## GKN2, Gastrokine-2 in Homo sapiens

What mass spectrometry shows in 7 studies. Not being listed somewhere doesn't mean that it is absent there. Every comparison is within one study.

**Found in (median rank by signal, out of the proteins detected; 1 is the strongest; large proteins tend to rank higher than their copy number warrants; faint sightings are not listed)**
• esophagus; no. 1300 of 5800 (3 studies, 720 to 1600)

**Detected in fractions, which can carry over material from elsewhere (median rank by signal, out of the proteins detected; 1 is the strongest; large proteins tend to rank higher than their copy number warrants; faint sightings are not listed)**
• gastric mucus, mucus; no. 260 of 970 (1 study)

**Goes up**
• term vs second trimester gestation [extracellular vesicles isolated from human amniotic fluid]: 20x (n=6)
• Barrett's esophagus vs normal esophagus [esophageal biopsies from humans]: 5.2x (n=5)

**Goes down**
• menadione vs untreated [human DU145 prostate cancer cells]: 1.8x (n=4)
• squamous cell carcinoma vs adenocarcinoma [early-stage non-small cell lung cancer tumours]: 1.9x (n=32)